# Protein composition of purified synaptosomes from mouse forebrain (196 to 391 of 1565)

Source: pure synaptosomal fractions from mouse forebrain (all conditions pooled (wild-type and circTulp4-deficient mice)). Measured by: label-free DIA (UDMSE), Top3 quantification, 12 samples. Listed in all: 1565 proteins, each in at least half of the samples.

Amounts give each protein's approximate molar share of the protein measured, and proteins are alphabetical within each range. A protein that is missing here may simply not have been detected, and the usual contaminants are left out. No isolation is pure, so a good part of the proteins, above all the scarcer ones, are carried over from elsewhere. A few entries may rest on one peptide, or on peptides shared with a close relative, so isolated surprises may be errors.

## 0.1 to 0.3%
{"Gene": "Acot7", "Accession": "Q91V12", "Usual location": "cytoplasm and cytosol"}
{"Gene": "Aldh5a1", "Accession": "Q8BWF0", "Usual location": "mitochondrion"}
{"Gene": "Amph", "Accession": "Q7TQF7", "Usual location": "cytoplasmic vesicle and secretory vesicle"}
{"Gene": "Arf5", "Accession": "P84084", "Usual location": "Golgi and cytoplasm"}
{"Gene": "Atp2a2", "Accession": "O55143", "Usual location": "endoplasmic reticulum and sarcoplasmic reticulum membrane"}
{"Gene": "Atp5f1d", "Accession": "Q9D3D9", "Usual location": "mitochondrion"}
{"Gene": "Atp5mj", "Accession": "P56379", "Usual location": "mitochondrion"}
{"Gene": "Atp6v1c1", "Accession": "Q9Z1G3", "Usual location": "cytoplasmic vesicle and secretory vesicle"}
{"Gene": "Atp6v1g2", "Accession": "Q9WTT4", "Usual location": "melanosome and cytoplasmic vesicle"}
{"Gene": "Atp6v1h", "Accession": "Q8BVE3", "Usual location": "cytoplasmic vesicle and clathrin-coated vesicle membrane"}
{"Gene": "Bdh1", "Accession": "Q80XN0", "Usual location": "mitochondrion"}
{"Gene": "C1qbp", "Accession": "O35658", "Usual location": "mitochondrion and nucleus"}
{"Gene": "Cap1", "Accession": "P40124", "Usual location": "cell membrane"}
{"Gene": "Cd47", "Accession": "Q61735", "Usual location": "cell membrane"}
{"Gene": "Clta", "Accession": "O08585", "Usual location": "cytoplasmic vesicle membrane and membrane"}
{"Gene": "Cnp", "Accession": "P16330", "Usual location": "membrane and melanosome"}
{"Gene": "Cnrip1", "Accession": "Q5M8N0", "Usual location": ""}
{"Gene": "Cplx2", "Accession": "P84086", "Usual location": "cytoplasm and cytosol"}
{"Gene": "Fh", "Accession": "P97807", "Usual location": "mitochondrion and cytoplasm"}
{"Gene": "Fscn1", "Accession": "Q61553", "Usual location": "cytoplasm and cytosol"}
{"Gene": "Gnai1", "Accession": "B2RSH2", "Usual location": "nucleus and cytoplasm"}
{"Gene": "Gpd2", "Accession": "Q64521", "Usual location": "mitochondrion"}
{"Gene": "Gstp1", "Accession": "P19157", "Usual location": "cytoplasm and mitochondrion"}
{"Gene": "Hint1", "Accession": "P70349", "Usual location": "cytoplasm and nucleus"}
{"Gene": "Hpca", "Accession": "P84075", "Usual location": "cytoplasm and cytosol"}
{"Gene": "Map6", "Accession": "Q7TSJ2", "Usual location": "cytoplasm and cytoskeleton"}
{"Gene": "Marcks", "Accession": "P26645", "Usual location": "cell membrane and cytoplasm"}
{"Gene": "Mif", "Accession": "P34884", "Usual location": "secreted and cytoplasm"}
{"Gene": "mt-Co3", "Accession": "P00416", "Usual location": "mitochondrion"}
{"Gene": "Mtco1", "Accession": "P00397", "Usual location": "mitochondrion"}
{"Gene": "Ncald", "Accession": "Q91X97", "Usual location": ""}
{"Gene": "Ndrg2", "Accession": "Q9QYG0", "Usual location": "cytoplasm and perinuclear region"}
{"Gene": "Ndufa13", "Accession": "Q9ERS2", "Usual location": "mitochondrion and nucleus"}
{"Gene": "Ndufa2", "Accession": "Q9CQ75", "Usual location": "mitochondrion"}
{"Gene": "Ndufa5", "Accession": "Q9CPP6", "Usual location": "mitochondrion"}
{"Gene": "Ndufa6", "Accession": "Q9CQZ5", "Usual location": "mitochondrion"}
{"Gene": "Ndufa8", "Accession": "Q9DCJ5", "Usual location": "mitochondrion"}
{"Gene": "Ndufa9", "Accession": "Q9DC69", "Usual location": "mitochondrion"}
{"Gene": "Ndufb10", "Accession": "Q9DCS9", "Usual location": "mitochondrion"}
{"Gene": "Ndufb4", "Accession": "Q9CQC7", "Usual location": "mitochondrion"}
{"Gene": "Ndufs4", "Accession": "Q9CXZ1", "Usual location": "mitochondrion"}
{"Gene": "Ndufv1", "Accession": "Q91YT0", "Usual location": "mitochondrion"}
{"Gene": "Ndufv2", "Accession": "Q9D6J6", "Usual location": "mitochondrion"}
{"Gene": "Nipsnap1", "Accession": "O55125", "Usual location": "mitochondrion"}
{"Gene": "Nme2", "Accession": "Q01768", "Usual location": "cytoplasm and cell projection"}
{"Gene": "Ogdh", "Accession": "Q60597", "Usual location": "mitochondrion and nucleus"}
{"Gene": "Park7", "Accession": "Q99LX0", "Usual location": "cell membrane and cytoplasm"}
{"Gene": "Pfkm", "Accession": "P47857", "Usual location": "cytoplasm and cell projection"}
{"Gene": "Pfn1", "Accession": "P62962", "Usual location": "cytoplasm and cytoskeleton"}
{"Gene": "Pfn2", "Accession": "Q9JJV2", "Usual location": "cytoplasm and cytoskeleton"}
{"Gene": "Phb1", "Accession": "P67778", "Usual location": "mitochondrion and nucleus"}
{"Gene": "Phb2", "Accession": "O35129", "Usual location": "mitochondrion and cytoplasm"}
{"Gene": "Prdx1", "Accession": "P35700", "Usual location": "cytoplasm"}
{"Gene": "Prdx3", "Accession": "P20108", "Usual location": "mitochondrion and cytoplasm"}
{"Gene": "Rab14", "Accession": "Q91V41", "Usual location": "recycling endosome and early endosome membrane"}
{"Gene": "Rab1a", "Accession": "P62821", "Usual location": "Golgi and endoplasmic reticulum"}
{"Gene": "Rab2a", "Accession": "P53994", "Usual location": "endoplasmic reticulum and melanosome"}
{"Gene": "Rab3c", "Accession": "P62823", "Usual location": "cell membrane"}
{"Gene": "Rhob", "Accession": "P62746", "Usual location": "late endosome membrane and cell membrane"}
{"Gene": "Rtn4", "Accession": "Q99P72", "Usual location": "endoplasmic reticulum and cell membrane"}
{"Gene": "Sdhb", "Accession": "Q9CQA3", "Usual location": "mitochondrion"}
{"Gene": "Septin11", "Accession": "Q8C1B7", "Usual location": "cytoplasm and cytoskeleton"}
{"Gene": "Septin3", "Accession": "Q9Z1S5", "Usual location": "cytoplasm and cytoskeleton"}
{"Gene": "Septin6", "Accession": "Q9R1T4", "Usual location": "cytoplasm and cytoskeleton"}
{"Gene": "Septin8", "Accession": "Q8CHH9", "Usual location": "cytoplasm and cytoskeleton"}
{"Gene": "Sirpa", "Accession": "P97797", "Usual location": "membrane"}
{"Gene": "Slc3a2", "Accession": "P10852", "Usual location": "apical cell membrane and cell membrane"}
{"Gene": "Slc6a1", "Accession": "P31648", "Usual location": "cell membrane and presynapse"}
{"Gene": "Slc6a11", "Accession": "P31650", "Usual location": "cell membrane"}
{"Gene": "Sptbn1", "Accession": "Q62261", "Usual location": "cytoplasm and cytoskeleton"}
{"Gene": "Syngr3", "Accession": "Q8R191", "Usual location": "cytoplasmic vesicle and secretory vesicle"}
{"Gene": "Tomm70", "Accession": "Q9CZW5", "Usual location": "mitochondrion"}
{"Gene": "Tubal3", "Accession": "Q3UX10", "Usual location": "cytoplasm and cytoskeleton"}
{"Gene": "Uqcr10", "Accession": "Q8R1I1", "Usual location": "mitochondrion"}
{"Gene": "Vdac3", "Accession": "Q60931", "Usual location": "mitochondrion and membrane"}
{"Gene": "Wdr1", "Accession": "O88342", "Usual location": "cytoplasm and cytoskeleton"}

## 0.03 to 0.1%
{"Gene": "Acot13", "Accession": "Q9CQR4", "Usual location": "cytoplasm and cytosol"}
{"Gene": "Actc1", "Accession": "P68033", "Usual location": "cytoplasm and cytoskeleton"}
{"Gene": "Actr2", "Accession": "P61161", "Usual location": "cytoplasm and cytoskeleton"}
{"Gene": "Actr3", "Accession": "Q99JY9", "Usual location": "cytoplasm and cytoskeleton"}
{"Gene": "Ahcyl1", "Accession": "Q80SW1", "Usual location": "endoplasmic reticulum and cytoplasm"}
{"Gene": "Ak1", "Accession": "Q9R0Y5", "Usual location": "cytoplasm"}
{"Gene": "Ak3", "Accession": "Q9WTP7", "Usual location": "mitochondrion"}
{"Gene": "Aldh2", "Accession": "P47738", "Usual location": "mitochondrion"}
{"Gene": "Ank2", "Accession": "Q8C8R3", "Usual location": "cytoplasm and cytoskeleton"}
{"Gene": "Ap2s1", "Accession": "P62743", "Usual location": "cell membrane and membrane"}
{"Gene": "Apoo", "Accession": "Q9DCZ4", "Usual location": "mitochondrion and endoplasmic reticulum"}
{"Gene": "Arpc2", "Accession": "Q9CVB6", "Usual location": "cytoplasm and cytoskeleton"}
{"Gene": "Arpc4", "Accession": "P59999", "Usual location": "cytoplasm and cytoskeleton"}
{"Gene": "Atp2b4", "Accession": "Q6Q477", "Usual location": "membrane and cell projection"}
{"Gene": "Atp5f1e", "Accession": "P56382", "Usual location": "mitochondrion"}
{"Gene": "Atp5if1", "Accession": "O35143", "Usual location": "mitochondrion"}
{"Gene": "Atp6v1d", "Accession": "P57746", "Usual location": "membrane and cytoplasmic vesicle"}
{"Gene": "Atp6v1f", "Accession": "Q9D1K2", "Usual location": "cytoplasmic vesicle and secretory vesicle"}
{"Gene": "Bin1", "Accession": "O08539", "Usual location": "nucleus and cytoplasm"}
{"Gene": "Ca2", "Accession": "P00920", "Usual location": "cytoplasm and cell membrane"}
{"Gene": "Cadm2", "Accession": "Q8BLQ9", "Usual location": "cell membrane and synapse"}
{"Gene": "Cadm3", "Accession": "Q99N28", "Usual location": "cell membrane and cell junction"}
{"Gene": "Cadps", "Accession": "Q80TJ1", "Usual location": "synapse and cytoplasmic vesicle"}
{"Gene": "Calb2", "Accession": "Q08331", "Usual location": "synapse and cell projection"}
{"Gene": "Calr", "Accession": "P14211", "Usual location": "endoplasmic reticulum and cytoplasm"}
{"Gene": "Camkv", "Accession": "Q3UHL1", "Usual location": "cell membrane and cytoplasmic vesicle membrane"}
{"Gene": "Canx", "Accession": "P35564", "Usual location": "endoplasmic reticulum and mitochondrion"}
{"Gene": "Cdc42", "Accession": "P60766", "Usual location": "cell membrane and midbody"}
{"Gene": "Cds2", "Accession": "Q99L43", "Usual location": "endoplasmic reticulum"}
{"Gene": "Cltb", "Accession": "Q6IRU5", "Usual location": "cytoplasmic vesicle membrane and membrane"}
{"Gene": "Cntn1", "Accession": "P12960", "Usual location": "cell membrane"}
{"Gene": "Coro1a", "Accession": "O89053", "Usual location": "cytoplasm and cytoskeleton"}
{"Gene": "Cox5b", "Accession": "P19536", "Usual location": "mitochondrion"}
{"Gene": "Cplx1", "Accession": "P63040", "Usual location": "cytoplasm and cytosol"}
{"Gene": "Crym", "Accession": "O54983", "Usual location": "cytoplasm"}
{"Gene": "Csrp1", "Accession": "P97315", "Usual location": "nucleus"}
{"Gene": "Ctbp1", "Accession": "O88712", "Usual location": "cytoplasm and nucleus"}
{"Gene": "Ctnna2", "Accession": "Q61301", "Usual location": "cell membrane and cytoplasm"}
{"Gene": "Cyb5b", "Accession": "Q9CQX2", "Usual location": "mitochondrion"}
{"Gene": "Dnm1l", "Accession": "Q8K1M6", "Usual location": "cytoplasm and cytosol"}
{"Gene": "Dpysl3", "Accession": "Q62188", "Usual location": "cytoplasm and cell projection"}
{"Gene": "Dpysl4", "Accession": "O35098", "Usual location": "cytoplasm"}
{"Gene": "Dpysl5", "Accession": "Q9EQF6", "Usual location": "cytoplasm"}
{"Gene": "Dstn", "Accession": "Q9R0P5", "Usual location": ""}
{"Gene": "Echs1", "Accession": "Q8BH95", "Usual location": "mitochondrion"}
{"Gene": "Epb41l3", "Accession": "Q9WV92", "Usual location": "cytoplasm and cytoskeleton"}
{"Gene": "Fabp5", "Accession": "Q05816", "Usual location": "cytoplasm and nucleus"}
{"Gene": "Fkbp1a", "Accession": "P26883", "Usual location": "cytoplasm and cytosol"}
{"Gene": "Fxyd7", "Accession": "P59648", "Usual location": "cell membrane"}
{"Gene": "Gad2", "Accession": "P48320", "Usual location": "cytoplasm and cytosol"}
{"Gene": "Gda", "Accession": "Q9R111", "Usual location": ""}
{"Gene": "Gdi2", "Accession": "Q61598", "Usual location": "cytoplasm and membrane"}
{"Gene": "Gnai2", "Accession": "P08752", "Usual location": "cytoplasm and cytoskeleton"}
{"Gene": "Gnaq", "Accession": "P21279", "Usual location": "cell membrane and Golgi"}
{"Gene": "Gng3", "Accession": "P63216", "Usual location": "cell membrane"}
{"Gene": "Hba", "Accession": "P01942", "Usual location": ""}
{"Gene": "Hpcal4", "Accession": "Q8BGZ1", "Usual location": ""}
{"Gene": "Hspa4", "Accession": "Q61316", "Usual location": "cytoplasm"}
{"Gene": "Immt", "Accession": "Q8CAQ8", "Usual location": "mitochondrion"}
{"Gene": "Kgd4", "Accession": "Q9CQX8", "Usual location": "mitochondrion"}
{"Gene": "Lasp1", "Accession": "Q61792", "Usual location": "cytoplasm and cell cortex"}
{"Gene": "Letm1", "Accession": "Q9Z2I0", "Usual location": "mitochondrion"}
{"Gene": "Map2k1", "Accession": "P31938", "Usual location": "cytoplasm and cytoskeleton"}
{"Gene": "Mapk1", "Accession": "P63085", "Usual location": "cytoplasm and cytoskeleton"}
{"Gene": "Mtch2", "Accession": "Q791V5", "Usual location": "mitochondrion"}
{"Gene": "Napg", "Accession": "Q9CWZ7", "Usual location": "membrane and Golgi"}
{"Gene": "Ndufa11", "Accession": "Q9D8B4", "Usual location": "mitochondrion"}
{"Gene": "Ndufa12", "Accession": "Q7TMF3", "Usual location": "mitochondrion"}
{"Gene": "Ndufa7", "Accession": "Q9Z1P6", "Usual location": "mitochondrion"}
{"Gene": "Ndufb3", "Accession": "Q9CQZ6", "Usual location": "mitochondrion"}
{"Gene": "Ndufb5", "Accession": "Q9CQH3", "Usual location": "mitochondrion"}
{"Gene": "Ndufb7", "Accession": "Q9CR61", "Usual location": "mitochondrion"}
{"Gene": "Ndufb8", "Accession": "Q9D6J5", "Usual location": "mitochondrion"}
{"Gene": "Ndufc2", "Accession": "Q9CQ54", "Usual location": "mitochondrion"}
{"Gene": "Ndufs5", "Accession": "Q99LY9", "Usual location": "mitochondrion"}
{"Gene": "Ndufs8", "Accession": "Q8K3J1", "Usual location": "mitochondrion"}
{"Gene": "Necap1", "Accession": "Q9CR95", "Usual location": "cytoplasmic vesicle and clathrin-coated vesicle membrane"}
{"Gene": "Nfasc", "Accession": "Q810U3", "Usual location": "cell membrane"}
{"Gene": "Nherf1", "Accession": "P70441", "Usual location": "cytoplasm and apical cell membrane"}
{"Gene": "Opa1", "Accession": "P58281", "Usual location": "mitochondrion"}
{"Gene": "Oxr1", "Accession": "Q4KMM3", "Usual location": "mitochondrion and nucleus"}
{"Gene": "Palm", "Accession": "Q9Z0P4", "Usual location": "cell membrane and cell projection"}
{"Gene": "Pcmt1", "Accession": "P23506", "Usual location": "cytoplasm and cytosol"}
{"Gene": "Pdhx", "Accession": "Q8BKZ9", "Usual location": "mitochondrion"}
{"Gene": "Pdxk", "Accession": "Q8K183", "Usual location": "cytoplasm and cytosol"}
{"Gene": "Pfkl", "Accession": "P12382", "Usual location": "cytoplasm"}
{"Gene": "Pfkp", "Accession": "Q9WUA3", "Usual location": "cytoplasm"}
{"Gene": "Pip4k2b", "Accession": "Q80XI4", "Usual location": "endoplasmic reticulum and cell membrane"}
{"Gene": "Pitpna", "Accession": "P53810", "Usual location": "cytoplasm and nucleus"}
{"Gene": "Prkcg", "Accession": "P63318", "Usual location": "cytoplasm and perinuclear region"}
{"Gene": "Prrt2", "Accession": "E9PUL5", "Usual location": "cell membrane and presynaptic cell membrane"}
{"Gene": "Pygb", "Accession": "Q8CI94", "Usual location": ""}
{"Gene": "Qdpr", "Accession": "Q8BVI4", "Usual location": ""}
{"Gene": "Rab10", "Accession": "P61027", "Usual location": "cytoplasmic vesicle membrane and Golgi"}
{"Gene": "Rab3b", "Accession": "Q9CZT8", "Usual location": "cell membrane and Golgi"}
{"Gene": "Rab7a", "Accession": "P51150", "Usual location": "cytoplasmic vesicle and phagosome membrane"}
{"Gene": "Reep5", "Accession": "Q60870", "Usual location": "endoplasmic reticulum and sarcoplasmic reticulum membrane"}
{"Gene": "Rhoa", "Accession": "Q9QUI0", "Usual location": "cell membrane and cytoplasm"}
{"Gene": "Riox1", "Accession": "Q9JJF3", "Usual location": "nucleus and nucleolus"}
{"Gene": "Rph3a", "Accession": "P47708", "Usual location": "cytoplasmic vesicle and secretory vesicle"}
{"Gene": "Rtn3", "Accession": "Q9ES97", "Usual location": "endoplasmic reticulum and Golgi"}
{"Gene": "S100b", "Accession": "P50114", "Usual location": "cytoplasm and nucleus"}
{"Gene": "Scamp1", "Accession": "Q8K021", "Usual location": "Golgi and recycling endosome membrane"}
{"Gene": "Scrn3", "Accession": "Q3TMH2", "Usual location": ""}
{"Gene": "Sfxn5", "Accession": "Q925N0", "Usual location": "mitochondrion"}
{"Gene": "Sh3glb2", "Accession": "Q8R3V5", "Usual location": "cytoplasm"}
{"Gene": "Slc12a5", "Accession": "Q91V14", "Usual location": "cell membrane and cell projection"}
{"Gene": "Slc2a3", "Accession": "P32037", "Usual location": "cell membrane and perikaryon"}
{"Gene": "Slc4a4", "Accession": "O88343", "Usual location": "basolateral cell membrane and cell membrane"}
{"Gene": "Slc8a2", "Accession": "Q8K596", "Usual location": "cell membrane and basolateral cell membrane"}
{"Gene": "Stip1", "Accession": "Q60864", "Usual location": "cytoplasm and nucleus"}
{"Gene": "Synj1", "Accession": "Q8CHC4", "Usual location": "cytoplasm and perinuclear region"}
{"Gene": "Tkt", "Accession": "P40142", "Usual location": ""}
{"Gene": "Tspan7", "Accession": "Q62283", "Usual location": "membrane"}
{"Gene": "Tuba8", "Accession": "Q9JJZ2", "Usual location": "cytoplasm and cytoskeleton"}
{"Gene": "Uba1", "Accession": "Q02053", "Usual location": "cytoplasm and mitochondrion"}
{"Gene": "Uba52", "Accession": "P62984", "Usual location": "cytoplasm and nucleus"}
{"Gene": "Ube2n", "Accession": "P61089", "Usual location": "nucleus and cytoplasm"}
{"Gene": "Uqcrq", "Accession": "Q9CQ69", "Usual location": "mitochondrion"}
{"Gene": "Vcp", "Accession": "Q01853", "Usual location": "cytoplasm and cytosol"}